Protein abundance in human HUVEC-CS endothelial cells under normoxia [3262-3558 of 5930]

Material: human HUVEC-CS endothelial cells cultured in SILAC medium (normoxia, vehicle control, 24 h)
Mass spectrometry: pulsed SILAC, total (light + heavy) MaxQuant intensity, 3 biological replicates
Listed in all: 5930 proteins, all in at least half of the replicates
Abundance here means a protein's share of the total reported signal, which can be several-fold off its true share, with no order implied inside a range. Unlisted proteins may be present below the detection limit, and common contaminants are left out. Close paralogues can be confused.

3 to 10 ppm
AARSD1 (Alanyl-tRNA editing protein Aarsd1) [Q9BTE6]
ABI2 (Abl interactor 2) [Q9NYB9]
ACADS (Short-chain specific acyl-CoA dehydrogenase, mitochondrial) [P16219]
ACSS2 (Acetyl-coenzyme A synthetase, cytoplasmic) [Q9NR19]
ACTR1B (Beta-centractin) [P42025]
ADGRG6 (Adhesion G-protein coupled receptor G6) [Q86SQ4]
ALAS1 (5-aminolevulinate synthase, non-specific, mitochondrial) [P13196]
AMFR (E3 ubiquitin-protein ligase AMFR) [Q9UKV5]
AMOTL2 (Angiomotin-like protein 2) [Q9Y2J4]
AP2S1 (AP-2 complex subunit sigma) [P53680]
ARAF (Serine/threonine-protein kinase A-Raf) [P10398]
ARHGAP31 (Rho GTPase-activating protein 31) [Q2M1Z3]
ARHGEF12 (Rho guanine nucleotide exchange factor 12) [Q9NZN5]
ARHGEF18 (Rho guanine nucleotide exchange factor 18) [Q6ZSZ5]
ARHGEF28 (Rho guanine nucleotide exchange factor 28) [Q8N1W1]
ARMC1 (Armadillo repeat-containing protein 1) [Q9NVT9]
ASAH1 (Acid ceramidase) [Q13510]
ATF7 (Cyclic AMP-dependent transcription factor ATF-7) [P17544]
ATM (Serine-protein kinase ATM) [Q13315]
ATP6V1F (V-type proton ATPase subunit F) [Q16864]
ATPAF2 (ATP synthase mitochondrial F1 complex assembly factor 2) [Q8N5M1]
BABAM1 (BRISC and BRCA1-A complex member 1) [Q9NWV8]
BAG5 (BAG family molecular chaperone regulator 5) [Q9UL15]
BAZ2A (Bromodomain adjacent to zinc finger domain protein 2A) [Q9UIF9]
BLM (RecQ-like DNA helicase BLM) [P54132]
BOD1L1 (Biorientation of chromosomes in cell division protein 1-like 1) [Q8NFC6]
BPTF (Nucleosome-remodeling factor subunit BPTF) [Q12830]
BRD1 (Bromodomain-containing protein 1) [O95696]
BRD9 (Bromodomain-containing protein 9) [Q9H8M2]
C1orf50 (Uncharacterized protein C1orf50) [Q9BV19]
CAMK2D (Calcium/calmodulin-dependent protein kinase type II subunit delta) [Q13557]
CAV2 (Caveolin-2) [P51636]
CCDC137 (Coiled-coil domain-containing protein 137) [Q6PK04]
CCDC6 (Coiled-coil domain-containing protein 6) [Q16204]
CCDC93 (Coiled-coil domain-containing protein 93) [Q567U6]
CCDC97 (Coiled-coil domain-containing protein 97) [Q96F63]
CCNH (Cyclin-H) [P51946]
CCNT1 (Cyclin-T1) [O60563]
CCZ1/CCZ1B (Vacuolar fusion protein CCZ1 homolog) [P86791]
CDK4 (Cyclin-dependent kinase 4) [P11802]
CDK7 (Cyclin-dependent kinase 7) [P50613]
CENPH (Centromere protein H) [Q9H3R5]
CEP85 (Centrosomal protein of 85 kDa) [Q6P2H3]
CHMP2B (Charged multivesicular body protein 2b) [Q9UQN3]
CHMP4C (Charged multivesicular body protein 4c) [Q96CF2]
CISD1 (CDGSH iron-sulfur domain-containing protein 1) [Q9NZ45]
CNOT10 (CCR4-NOT transcription complex subunit 10) [Q9H9A5]
CNOT11 (CCR4-NOT transcription complex subunit 11) [Q9UKZ1]
CNOT4 (CCR4-NOT transcription complex subunit 4) [O95628]
CNTNAP1 (Contactin-associated protein 1) [P78357]
COIL (Coilin) [P38432]
COMMD4 (COMM domain-containing protein 4) [Q9H0A8]
CPSF4 (Cleavage and polyadenylation specificity factor subunit 4) [O95639]
CPT1A (Carnitine O-palmitoyltransferase 1, liver isoform) [P50416]
CRIM1 (Cysteine-rich motor neuron 1 protein) [Q9NZV1]
CTDP1 (RNA polymerase II subunit A C-terminal domain phosphatase) [Q9Y5B0]
CUSTOS (Protein CUSTOS) [Q96C57]
CWF19L1 (CWF19-like protein 1) [Q69YN2]
CYFIP2 (Cytoplasmic FMR1-interacting protein 2) [Q96F07]
DBR1 (Lariat debranching enzyme) [Q9UK59]
DCAF7 (DDB1- and CUL4-associated factor 7) [P61962]
DCUN1D5 (DCN1-like protein 5) [Q9BTE7]
DDX31 (ATP-dependent DNA helicase DDX31) [Q9H8H2]
DDX49 (Probable ATP-dependent RNA helicase DDX49) [Q9Y6V7]
DDX55 (ATP-dependent RNA helicase DDX55) [Q8NHQ9]
DECR2 (Peroxisomal 2,4-dienoyl-CoA reductase [(3E)-enoyl-CoA-producing]) [Q9NUI1]
DEGS1 (Sphingolipid delta(4)-desaturase DES1) [O15121]
DERL1 (Derlin-1) [Q9BUN8]
DES (Desmin) [P17661]
DHX33 (ATP-dependent RNA helicase DHX33) [Q9H6R0]
DHX37 (Probable ATP-dependent RNA helicase DHX37) [Q8IY37]
DHX57 (Putative ATP-dependent RNA helicase DHX57) [Q6P158]
DHX8 (ATP-dependent RNA helicase DHX8) [Q14562]
DNAJC17 (DnaJ homolog subfamily C member 17) [Q9NVM6]
DPY30 (Protein dpy-30 homolog) [Q9C005]
DTD1 (D-aminoacyl-tRNA deacylase 1) [Q8TEA8]
ECI2 (Enoyl-CoA delta isomerase 2) [O75521]
EFR3A (Protein EFR3 homolog A) [Q14156]
EMC6 (ER membrane protein complex subunit 6) [Q9BV81]
EPN2 (Epsin-2) [O95208]
EPS8 (Epidermal growth factor receptor kinase substrate 8) [Q12929]
ETS1 (Protein C-ets-1) [P14921]
EXOC6B (Exocyst complex component 6B) [Q9Y2D4]
FADS1 (Acyl-CoA (8-3)-desaturase) [O60427]
FAM111A (Serine protease FAM111A) [Q96PZ2]
FAR1 (Fatty acyl-CoA reductase 1) [Q8WVX9]
FASTKD5 (FAST kinase domain-containing protein 5, mitochondrial) [Q7L8L6]
FDX1 (Adrenodoxin, mitochondrial) [P10109]
FLCN (Folliculin) [Q8NFG4]
FNBP1 (Formin-binding protein 1) [Q96RU3]
FOXK1 (Forkhead box protein K1) [P85037]
GABARAPL2 (Gamma-aminobutyric acid receptor-associated protein-like 2) [P60520]
GATD1 (Glutamine amidotransferase-like class 1 domain-containing protein 1) [Q8NB37]
GCA (Grancalcin) [P28676]
GCAT (2-amino-3-ketobutyrate coenzyme A ligase, mitochondrial) [O75600]
GIPC1 (PDZ domain-containing protein GIPC1) [O14908]
GLA (Alpha-galactosidase A) [P06280]
GLTP (Glycolipid transfer protein) [Q9NZD2]
GPN1 (GPN-loop GTPase 1) [Q9HCN4]
GTF2H1 (General transcription factor IIH subunit 1) [P32780]
GTF2H2C/GTF2H2 (General transcription factor IIH subunit 2-like protein) [Q6P1K8]
GTPBP10 (GTP-binding protein 10) [A4D1E9]
HAGH (Hydroxyacylglutathione hydrolase, mitochondrial) [Q16775]
HAUS1 (HAUS augmin-like complex subunit 1) [Q96CS2]
HAX1 (HCLS1-associated protein X-1) [O00165]
HCCS (Holocytochrome c-type synthase) [P53701]
HEATR5B (HEAT repeat-containing protein 5B) [Q9P2D3]
HLTF (Helicase-like transcription factor) [Q14527]
HSF1 (Heat shock factor protein 1) [Q00613]
IDH2 (Isocitrate dehydrogenase [NADP], mitochondrial) [P48735]
INPPL1 (Phosphatidylinositol 3,4,5-trisphosphate 5-phosphatase 2) [O15357]
INTS1 (Integrator complex subunit 1) [Q8N201]
IRS2 (Insulin receptor substrate 2) [Q9Y4H2]
ISOC2 (Isochorismatase domain-containing protein 2) [Q96AB3]
JADE3 (Protein Jade-3) [Q92613]
KCMF1 (E3 ubiquitin-protein ligase KCMF1) [Q9P0J7]
KIF3A (Kinesin-like protein KIF3A) [Q9Y496]
KLHDC4 (Kelch domain-containing protein 4) [Q8TBB5]
LDLR (Low-density lipoprotein receptor) [P01130]
LEMD2 (LEM domain-containing protein 2) [Q8NC56]
LIG3 (DNA ligase 3) [P49916]
LRRC42 (Leucine-rich repeat-containing protein 42) [Q9Y546]
LRRC57 (Leucine-rich repeat-containing protein 57) [Q8N9N7]
LSG1 (Large subunit GTPase 1 homolog) [Q9H089]
MAD2L1 (Mitotic spindle assembly checkpoint protein MAD2A) [Q13257]
MAIP1 (m-AAA protease-interacting protein 1, mitochondrial) [Q8WWC4]
MAN2A1 (Alpha-mannosidase 2) [Q16706]
MAP2K4 (Dual specificity mitogen-activated protein kinase kinase 4) [P45985]
MAP4K5 (Mitogen-activated protein kinase kinase kinase kinase 5) [Q9Y4K4]
MAPKAPK3 (MAP kinase-activated protein kinase 3) [Q16644]
MCAM (Cell surface glycoprotein MUC18) [P43121]
MCU (Calcium uniporter protein, mitochondrial) [Q8NE86]
MEA1 (Male-enhanced antigen 1) [Q16626]
MED14 (Mediator of RNA polymerase II transcription subunit 14) [O60244]
MED17 (Mediator of RNA polymerase II transcription subunit 17) [Q9NVC6]
MED29 (Mediator of RNA polymerase II transcription subunit 29) [Q9NX70]
MELK (Maternal embryonic leucine zipper kinase) [Q14680]
MICAL3 ([F-actin]-monooxygenase MICAL3) [Q7RTP6]
MICALL1 (MICAL-like protein 1) [Q8N3F8]
MICB (MHC class I polypeptide-related sequence B) [Q29980]
MICOS13 (MICOS complex subunit MIC13) [Q5XKP0]
MOCS2 (Molybdopterin synthase sulfur carrier subunit) [O96033]
MPHOSPH6 (M-phase phosphoprotein 6) [Q99547]
MRFAP1 (MORF4 family-associated protein 1) [Q9Y605]
MRGBP (MRG/MORF4L-binding protein) [Q9NV56]
MRPL1 (Large ribosomal subunit protein uL1m) [Q9BYD6]
MRPL18 (Large ribosomal subunit protein uL18m) [Q9H0U6]
MRPL48 (Large ribosomal subunit protein mL48) [Q96GC5]
MRPS16 (Small ribosomal subunit protein bS16m) [Q9Y3D3]
MTCH1 (Mitochondrial carrier homolog 1) [Q9NZJ7]
MTMR1 (Phosphatidylinositol-3-phosphate phosphatase MTMR1) [Q13613]
MTMR2 (Phosphatidylinositol-3,5-bisphosphate 3-phosphatase MTMR2) [Q13614]
MZT1 (Mitotic-spindle organizing protein 1) [Q08AG7]
NABP2 (SOSS complex subunit B1) [Q9BQ15]
NAF1 (H/ACA ribonucleoprotein complex non-core subunit NAF1) [Q96HR8]
NAGA (Alpha-N-acetylgalactosaminidase) [P17050]
NAPG (Gamma-soluble NSF attachment protein) [Q99747]
NCOR1 (Nuclear receptor corepressor 1) [O75376]
NDUFA6 (NADH dehydrogenase [ubiquinone] 1 alpha subcomplex subunit 6) [P56556]
NDUFAF3 (NADH dehydrogenase [ubiquinone] 1 alpha subcomplex assembly factor 3) [Q9BU61]
NDUFAF4 (NADH dehydrogenase [ubiquinone] 1 alpha subcomplex assembly factor 4) [Q9P032]
NDUFB6 (NADH dehydrogenase [ubiquinone] 1 beta subcomplex subunit 6) [O95139]
NDUFS7 (NADH dehydrogenase [ubiquinone] iron-sulfur protein 7, mitochondrial) [O75251]
NECAP1 (Adaptin ear-binding coat-associated protein 1) [Q8NC96]
NIPBL (Nipped-B-like protein) [Q6KC79]
NME7 (Nucleoside diphosphate kinase homolog 7) [Q9Y5B8]
NMI (N-myc-interactor) [Q13287]
NOP10 (H/ACA ribonucleoprotein complex subunit 3) [Q9NPE3]
NSD2 (Histone-lysine N-methyltransferase NSD2) [O96028]
NUB1 (NEDD8 ultimate buster 1) [Q9Y5A7]
OVCA2 (Esterase OVCA2) [Q8WZ82]
OXA1L (Mitochondrial inner membrane protein OXA1L) [Q15070]
PARVB (Beta-parvin) [Q9HBI1]
PBRM1 (Protein polybromo-1) [Q86U86]
PCID2 (PCI domain-containing protein 2) [Q5JVF3]
PCLAF (PCNA-associated factor) [Q15004]
PDIA5 (Protein disulfide-isomerase A5) [Q14554]
PELO (Protein pelota homolog) [Q9BRX2]
PI4K2A (Phosphatidylinositol 4-kinase type 2-alpha) [Q9BTU6]
PIK3CD (Phosphatidylinositol 4,5-bisphosphate 3-kinase catalytic subunit delta isoform) [O00329]
PLSCR1 (Phospholipid scramblase 1) [O15162]
PMM1 (Phosphomannomutase 1) [Q92871]
PNKP (Bifunctional polynucleotide phosphatase/kinase) [Q96T60]
PNPO (Pyridoxine-5'-phosphate oxidase) [Q9NVS9]
POLR1B (DNA-directed RNA polymerase I subunit RPA2) [Q9H9Y6]
POTEE (POTE ankyrin domain family member E) [Q6S8J3]
PPFIBP1 (Liprin-beta-1) [Q86W92]
PPHLN1 (Periphilin-1) [Q8NEY8]
PPIC (Peptidyl-prolyl cis-trans isomerase C) [P45877]
PPP1R9B (Neurabin-2) [Q96SB3]
PPP4R1 (Serine/threonine-protein phosphatase 4 regulatory subunit 1) [Q8TF05]
PPWD1 (Peptidylprolyl isomerase domain and WD repeat-containing protein 1) [Q96BP3]
PRAF2 (PRA1 family protein 2) [O60831]
PREB (Guanine nucleotide-exchange factor SEC12) [Q9HCU5]
PRKCA (Protein kinase C alpha type) [P17252]
PRRC2B (Protein PRRC2B) [Q5JSZ5]
PSMG3 (Proteasome assembly chaperone 3) [Q9BT73]
PTER (N-acetyltaurine hydrolase) [Q96BW5]
PTP4A2 (Protein tyrosine phosphatase type IVA 2) [Q12974]
PTTG1 (Securin) [O95997]
RAB13 (Ras-related protein Rab-13) [P51153]
RAB3B (Ras-related protein Rab-3B) [P20337]
RAB4A (Ras-related protein Rab-4A) [P20338]
RAB9A (Ras-related protein Rab-9A) [P51151]
RABGEF1 (Rab5 GDP/GTP exchange factor) [Q9UJ41]
RAMAC (RNA guanine-N7 methyltransferase activating subunit) [Q9BTL3]
RAP2C (Ras-related protein Rap-2c) [Q9Y3L5]
RAPH1 (Ras-associated and pleckstrin homology domains-containing protein 1) [Q70E73]
RARS2 (Probable arginine--tRNA ligase, mitochondrial) [Q5T160]
RASSF7 (Ras association domain-containing protein 7) [Q02833]
RBBP5 (Retinoblastoma-binding protein 5) [Q15291]
RCC1L (RCC1-like G exchanging factor-like protein) [Q96I51]
RDH13 (Retinol dehydrogenase 13) [Q8NBN7]
REEP4 (Receptor expression-enhancing protein 4) [Q9H6H4]
REPS1 (RalBP1-associated Eps domain-containing protein 1) [Q96D71]
RETSAT (All-trans-retinol 13,14-reductase) [Q6NUM9]
RFK (Riboflavin kinase) [Q969G6]
RFLNB (Refilin-B) [Q8N5W9]
RICTOR (Rapamycin-insensitive companion of mTOR) [Q6R327]
RIDA (2-iminobutanoate/2-iminopropanoate deaminase) [P52758]
RIN1 (Ras and Rab interactor 1) [Q13671]
RIOK1 (Serine/threonine-protein kinase RIO1) [Q9BRS2]
RIPK2 (Receptor-interacting serine/threonine-protein kinase 2) [O43353]
RLIG1 (RNA ligase 1) [Q8N999]
RRAS2 (Ras-related protein R-Ras2) [P62070]
RRP8 (Ribosomal RNA-processing protein 8) [O43159]
RWDD1 (RWD domain-containing protein 1) [Q9H446]
SASS6 (Spindle assembly abnormal protein 6 homolog) [Q6UVJ0]
SBNO1 (Protein strawberry notch homolog 1) [A3KN83]
SCAMP2 (Secretory carrier-associated membrane protein 2) [O15127]
SCYL2 (SCY1-like protein 2) [Q6P3W7]
SEC24B (Protein transport protein Sec24B) [O95487]
SEC24D (Protein transport protein Sec24D) [O94855]
SEC61G (Protein transport protein Sec61 subunit gamma) [P60059]
SERPINB7 (Serpin B7) [O75635]
SH3BP1 (SH3 domain-binding protein 1) [Q9Y3L3]
SIN3A (Paired amphipathic helix protein Sin3a) [Q96ST3]
SLC12A2 (Solute carrier family 12 member 2) [P55011]
SLC30A1 (Proton-coupled zinc antiporter SLC30A1) [Q9Y6M5]
SLC35B2 (Adenosine 3'-phospho 5'-phosphosulfate transporter 1) [Q8TB61]
SLX9 (Ribosome biogenesis protein SLX9 homolog) [Q9NSI2]
SMAP2 (Stromal membrane-associated protein 2) [Q8WU79]
SMG8 (Nonsense-mediated mRNA decay factor SMG8) [Q8ND04]
SP1 (Transcription factor Sp1) [P08047]
SPECC1 (Cytospin-B) [Q5M775]
SPEN (Msx2-interacting protein) [Q96T58]
SRGAP1 (SLIT-ROBO Rho GTPase-activating protein 1) [Q7Z6B7]
SRSF4 (Serine/arginine-rich splicing factor 4) [Q08170]
STX4 (Syntaxin-4) [Q12846]
SYNJ2BP (Synaptojanin-2-binding protein) [P57105]
SYTL4 (Synaptotagmin-like protein 4) [Q96C24]
TACC1 (Transforming acidic coiled-coil-containing protein 1) [O75410]
TAF10 (Transcription initiation factor TFIID subunit 10) [Q12962]
TAF4 (Transcription initiation factor TFIID subunit 4) [O00268]
TASOR2 (Protein TASOR 2) [Q5VWN6]
TBC1D5 (TBC1 domain family member 5) [Q92609]
TDRKH (Tudor and KH domain-containing protein) [Q9Y2W6]
TFB1M (Dimethyladenosine transferase 1, mitochondrial) [Q8WVM0]
THOC5 (THO complex subunit 5) [Q13769]
THOC7 (THO complex subunit 7) [Q6I9Y2]
TIMM10 (Mitochondrial import inner membrane translocase subunit Tim10) [P62072]
TIMP1 (Metalloproteinase inhibitor 1) [P01033]
TMA16 (Translation machinery-associated protein 16) [Q96EY4]
TMEM205 (Transmembrane protein 205) [Q6UW68]
TNFRSF10B (Tumor necrosis factor receptor superfamily member 10B) [O14763]
TOX4 (TOX high mobility group box family member 4) [O94842]
TPP1 (Tripeptidyl-peptidase 1) [O14773]
TPRG1L (Tumor protein p63-regulated gene 1-like protein) [Q5T0D9]
TRADD (Tumor necrosis factor receptor type 1-associated DEATH domain protein) [Q15628]
TRMT2A (tRNA (uracil-5-)-methyltransferase homolog A) [Q8IZ69]
UBL4A (Ubiquitin-like protein 4A) [P11441]
UBQLN2 (Ubiquilin-2) [Q9UHD9]
UIMC1 (BRCA1-A complex subunit RAP80) [Q96RL1]
UQCR10 (Cytochrome b-c1 complex subunit 9) [Q9UDW1]
URB2 (Unhealthy ribosome biogenesis protein 2 homolog) [Q14146]
USP22 (Ubiquitin carboxyl-terminal hydrolase 22) [Q9UPT9]
USP47 (Ubiquitin carboxyl-terminal hydrolase 47) [Q96K76]
USP8 (Ubiquitin carboxyl-terminal hydrolase 8) [P40818]
VPS18 (Vacuolar protein sorting-associated protein 18 homolog) [Q9P253]
VPS33A (Vacuolar protein sorting-associated protein 33A) [Q96AX1]
VPS51 (Vacuolar protein sorting-associated protein 51 homolog) [Q9UID3]
WDR11 (WD repeat-containing protein 11) [Q9BZH6]
WDR13 (WD repeat-containing protein 13) [Q9H1Z4]
WDR33 (pre-mRNA 3' end processing protein WDR33) [Q9C0J8]
WRN (Bifunctional 3'-5' exonuclease/ATP-dependent helicase WRN) [Q14191]
XPNPEP3 (Xaa-Pro aminopeptidase 3) [Q9NQH7]
XRCC4 (DNA repair protein XRCC4) [Q13426]
YPEL5 (Protein yippee-like 5) [P62699]
YTHDF1 (YTH domain-containing family protein 1) [Q9BYJ9]
ZC3H7A (Zinc finger CCCH domain-containing protein 7A) [Q8IWR0]
ZC3HC1 (Zinc finger C3HC-type protein 1) [Q86WB0]
ZDHHC5 (Palmitoyltransferase ZDHHC5) [Q9C0B5]
ZMYM4 (Zinc finger MYM-type protein 4) [Q5VZL5]
ZNF593 (Zinc finger protein 593) [O00488]
ZNF787 (Zinc finger protein 787) [Q6DD87]
ZNF878 (Zinc finger protein 878) [C9JN71]
ZWILCH (Protein zwilch homolog) [Q9H900]